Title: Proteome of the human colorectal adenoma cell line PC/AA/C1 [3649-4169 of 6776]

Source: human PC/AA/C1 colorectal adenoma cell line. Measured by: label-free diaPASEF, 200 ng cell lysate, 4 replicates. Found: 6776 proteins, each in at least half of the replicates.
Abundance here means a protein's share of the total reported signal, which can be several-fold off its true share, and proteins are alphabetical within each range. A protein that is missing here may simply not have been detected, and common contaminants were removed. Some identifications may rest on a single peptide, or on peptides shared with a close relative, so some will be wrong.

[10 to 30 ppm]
ABAT
ABCC3
ABHD17C
ABLIM2
ACO1
ACOT7
ACOT8
ACP6
ACSL1
ADGRG6
ADNP
ADPGK
AGGF1
AHCYL1
AIFM2
AKAP9
AKIRIN2
ALAD
ALDH18A1
ALDH6A1
AMD1
ANAPC2
ANKRD11
ANKRD39
ANKRD40
ANKS6
ANO1
ANO6
AP1M2
APOD
APOE
ARHGAP27
ARK2N
ARL1
ARMC6
ARSD
ARVCF
ASCC2
ASCL2
ATF1
ATF3
ATG9A
ATP13A1
ATP6V1B2
ATP8B1
ATRIP
ATRN
ATXN7L3B
AUH
AZI2
B3GLCT
BACH1
BCL11A
BHLHE40
BORA
BRD3
BTD
BTN2A1
BYSL
C11orf68
C17orf75
C1orf21
C1RL
C4BPB
C5orf22
C5orf24
C6orf120
CA9
CACUL1
CALCOCO2
CAMK2N1
CAMLG
CASC3
CASP8
CCDC181
CCN2
CCSAP
CDC42BPG
CDC73
CDK2
CENPX
CEP250
CEP41
CEP85
CEPT1
CHD1
CHD8
CHFR
CHID1
CHMP3
CHMP4C
CHMP5
CHRM3
CIB2
CINP
CKAP5
CLMN
CLPB
CLPTM1
CMPK2
CNNM4
CNTROB
COBL
COG8
COLGALT2
COMMD2
COMMD4
COMTD1
CORO1A
CORO2A
CRACDL
CRAT
CREBZF
CRIP1
CRTC2
CSNK1A1
CSNK1G3
CYP2S1
CYP51A1
DAGLB
DAPK1
DCAF10
DCAF16
DDB2
DDR1
DEGS1
DMAC2
DNAAF2
DNAJB4
DNAJC10
DNTTIP2
DOCK6
DTX3L
DUS3L
DUSP12
E2F5
EAPP
EARS2
EIF2A
EIF2AK2
EIF3M
EIF4A3
EIF4G3
EMB
EMC1
EMC7
ENO2
ENTPD2
EOLA1/EOLA2
EPB41
EPHA1
EPHA7
EPSTI1
ERC1
ERCC1
ESF1
ESRP1
ESYT2
EXOC4
EXOSC1
FAAP20
FADD
FAM117B
FAM118B
FAM168B
FAM234A
FAM32A
FARP1
FBRSL1
FIZ1
FLII
FMN1
FOSL1
FTSJ1
FURIN
FUT8
GAB1
GAL
GALM
GALNT12
GATB
GCLC
GDI1
GFM1
GGA2
GIGYF1
GINS4
GIT1
GLCE
GLYR1
GOSR1
GPR39
GRPEL2
GSE1
GTF3C2
GTF3C3
GXYLT1
HACD3
HDHD2
HEATR1
HERPUD1
HIKESHI
HKDC1
HMMR
HSD17B7
HTRA2
IBA57
ICOSLG
IDH3B
IDS
IFI6
IL33
ILK
IMPA1
INO80C
INSR
IPO4
IQANK1
ITGB8
ITPK1
KANK2
KIAA1549
KIAA2013
KYAT3
LACTB
LEF1
LGALS7
LGALS8
LIN52
LMBRD2
LRP8
LRRC8A
LSM14B
LTBP3
LTBR
LURAP1L
LUZP1
LXN
MADD
MAFG
MAGI1
MAN1B1
MAPK13
MAPK14
MAPK3
MBLAC2
MBOAT7
MCL1
MCM3
MCM4
MCM6
MCRIP2
MDP1
MECP2
MED26
METAP1
METAP1D
MGAT4B
MICALL1
MICB
MID1IP1
MMUT
MNX1
MORF4L2
MRE11
MRPL27
MRPL33
MRPL48
MRPL57
MRTFA
MTCH2
MTFR1L
MTX3
MYO5B
NAB2
NCAM2
NCK1
NCOA2
NCOA3
NDFIP2
NDUFA11
NDUFA9
NECTIN3
NFAT5
NFATC2IP
NFS1
NMI
NNT
NOP56
NOSIP
NOTCH2NLA
NPLOC4
NPNT
NR2F6
NSL1
NSMCE3
NSMCE4A
NTRK2
NUBPL
NUP107
NUP133
NUP88
OCRL
OGA
OPA3
OTUD4
OTUD7B
PABIR1
PACSIN3
PAH
PALM
PAM
PATJ
PCF11
PCNT
PCSK9
PDE4DIP
PDS5A
PECR
PHC1
PHF14
PHF8
PHRF1
PIGS
PIK3C2A
PIN1
PLCD3
PLEKHA5
PLPP6
PLXNA2
PNKP
POLB
POLDIP3
POLR2A
PPFIBP1
PPM1B
PPP1R13L
PPP1R9A
PPP6R1
PRKAA1
PRKAR1A
PROSER3
PRP4K
PRPF3
PRPF31
PRXL2A
PSMB5
PSMD12
PSMD3
PTER
PTP4A1
PTPN23
PTPRF
PYCR2
PYCR3
PYGL
QTRT1
RABGAP1L
RABGGTB
RAC2
RANBP2
RBBP9
RBFA
RBM12B
RBM33
RBM42
RBM45
RBM47
RBMS2
RBSN
RBX1
RCL1
RDH11
RDH14
RFFL
RGS19
RHOT2
RMND5A
RNF11
RNF138
RNF169
RNF25
RNF31
RNF5
RUFY3
RXRB
S100A2
SACM1L
SAMD1
SAP30L
SAR1B
SART3
SCAF4
SCAF8
SDR39U1
SELENOK
SEMA4G
SEMA5A
SEPTIN1
SERINC1
SF3B3
SH3BP4
SH3BP5
SH3GLB1
SIGMAR1
SIN3A
SKIC8
SLC11A2
SLC17A5
SLC20A2
SLC25A1
SLC25A4
SLC35B2
SLC38A10
SLC6A6
SLC7A6OS
SLC9A6
SMARCA2
SMDT1
SMN1
SMOC1
SMPD3
SNF8
SNX4
SNX6
SORT1
SOWAHC
SP6
SPAG9
SPCS1
SPG21
SPNS1
SPRYD4
SRP72
SRPRA
SRSF4
SSR3
SSRP1
ST3GAL5
STAMBP
STK3
STRN
STXBP1
SULT1A3/SULT1A4
SUMO3
SUN2
SURF1
SURF4
SYTL2
TACO1
TAP1
TASP1
TAX1BP1
TBCB
TBL1XR1
TBL2
TCF3
TCF7
TDP1
TFB2M
TFDP1
TFIP11
TGIF2
TICAM1
TIMM17B
TIMM23/TIMM23B
TMC7
TMED3
TMEM11
TMEM160
TMEM97
TNIP2
TNNC1
TOE1
TOP2B
TP53I11
TRAK1
TRAPPC1
TREX1
TRIM2
TRIM33
TRIP4
TRNT1
TRPM4
TSC22D3
TSKS
TSKU
TTC33
UBA3
UBAC2
UBE2B
UBE2D1/UBE2D4
UBE2L6
UBE2S
UBXN2B
UGT1A6
UMPS
UNC45A
UNC5A
USE1
USP6NL
USP9X
UTP25
VMAC
VRK3
VWA8
WASHC2C
WBP1L
WDR55
WIPF2
WNK1
XPO1
YY1
ZFAND2B
ZFP36L1
ZFR
ZNF503
ZNF598
ZNF609
ZNF687
ZZZ3